Title: PF3D7_1303800 – PI3K/PI4K catalytic domain-containing protein, Plasmodium falciparum

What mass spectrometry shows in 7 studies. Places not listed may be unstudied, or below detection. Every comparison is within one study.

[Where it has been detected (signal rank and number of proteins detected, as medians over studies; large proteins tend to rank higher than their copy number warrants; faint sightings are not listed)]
gametocytes [rank 670 of 4300 (1 study)]
stage V gametocytes [rank 720 of 2300 (1 study)]
asexual blood stage (Plasmodium falciparum with Homo sapiens) [rank 1900 of 5900 (1 study)]
cultured cells [rank 2000 of 3800 (2 studies, 1800 to 2200)]
cultured cells (Plasmodium falciparum with Homo sapiens) [rank 1700 of 2500 (1 study)]

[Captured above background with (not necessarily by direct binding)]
GFP-trap pull-downs from nuclear extract of mixed-stage asexual Plasmodium falciparum 3D7 parasites; PF3D7_0306100-GFP pull-down vs control beads: 5.2-fold (n=4)
streptavidin pull-downs from Plasmodium falciparum 3D7-iGP stage III gametocytes grown in human erythrocytes; SPM3-BirA*-GFP pull-down vs parental control pull-down: 2.8-fold (n=3)